CCR4-NOT transcription complex, subunit 2 (Cnot2) in Rattus norvegicus [A0A0G2K717]

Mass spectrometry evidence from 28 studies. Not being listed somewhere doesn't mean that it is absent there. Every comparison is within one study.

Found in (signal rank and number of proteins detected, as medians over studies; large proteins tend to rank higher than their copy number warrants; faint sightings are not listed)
* INS-1E cells [no. 2600 of 10000 (1 study)]
* R28 cells [no. 1700 of 4200 (1 study)]
* ovary [no. 1400 of 2400 (1 study)]
* RCS cells [no. 1800 of 3400 (1 study)]
* thymus [no. 1900 of 3800 (1 study)]
* Sertoli cells [no. 2100 of 4400 (1 study)]
* heart primordium [no. 2800 of 7200 (1 study)]
* PC12 cells [no. 2400 of 3700 (2 studies, 2100 to 2700)]
* primitive heart tube [no. 3400 of 7100 (1 study)]
* prostate [no. 2500 of 3900 (1 study)]
* cerebellum molecular layer [no. 3000 of 5100 (1 study)]
* spermatocytes [no. 2800 of 4300 (1 study)]
* bone marrow mesenchymal stromal cells [no. 3700 of 7300 (1 study)]
* NR8383 cells [no. 3400 of 6000 (1 study)]
* INS-1 cells [no. 3100 of 5000 (1 study)]
* cardiomyocytes [no. 2800 of 4000 (1 study)]
* cultured neuronal cells [no. 3500 of 6300 (1 study)]
* kidney [no. 3900 of 7600 (2 studies, 3500 to 4300)]
* testis [no. 3400 of 5600 (1 study)]
* submandibular gland [no. 3200 of 4700 (1 study)]
* heart [no. 4000 of 6700 (1 study)]
* neurointermediate lobe of pituitary [no. 4400 of 7400 (2 studies, 4200 to 4700)]
* hippocampus [no. 4800 of 8500 (2 studies, 4600 to 4900)]
* kidney tubules [no. 4000 of 5900 (1 study)]
* glomerulus [no. 4300 of 6200 (1 study)]

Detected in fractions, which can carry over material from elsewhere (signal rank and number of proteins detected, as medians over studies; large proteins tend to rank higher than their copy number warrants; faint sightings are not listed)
* INS-1E cells, membranes [no. 1700 of 9300 (1 study)]
* INS-1E cells, nucleus [no. 2400 of 9300 (1 study)]

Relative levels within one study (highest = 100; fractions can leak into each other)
* fractions of INS-1E cells: membranes 100, nucleus 66, whole 59, cytoplasm 30

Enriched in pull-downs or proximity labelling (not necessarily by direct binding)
* RNA-interactome-capture pull-downs from cultured neonatal rat cardiomyocytes | UV crosslinked vs non-crosslinked, phenylephrine-treated cells | 5.7-fold (n=2)

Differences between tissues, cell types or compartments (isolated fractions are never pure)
* Rattus norvegicus INS-1E cells | cytoplasm vs total lysate | 2.3-fold lower (n=3)

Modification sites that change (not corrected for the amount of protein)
* S72 phosphorylation (Q5PPJ8): differentiated rat L6 myotubes | thapsigargin vs untreated | 2.8-fold higher (n=4)
* S72 phosphorylation (Q5PPJ8): differentiated rat L6 myotubes | hyperosmotic stress vs untreated | 6.3-fold higher (n=3)
* S80 phosphorylation (Q5PPJ8): differentiated rat L6 myotubes | DNP vs untreated | 3.5-fold lower (n=4)
* T8 phosphorylation (Q5PPJ8): differentiated rat L6 myotubes | DNP vs untreated | 3-fold lower (n=4)